Neurospora crassa Signal recognition particle subunit SRP14 (NCU02405)

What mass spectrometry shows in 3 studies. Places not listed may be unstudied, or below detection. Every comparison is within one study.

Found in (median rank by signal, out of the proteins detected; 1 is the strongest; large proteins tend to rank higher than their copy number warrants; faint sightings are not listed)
cultured cells	rank 1700 of 3200 (2 studies, 1500 to 1900)
conidia	rank 2300 of 3600 (1 study)
mycelium	rank 2400 of 3600 (1 study)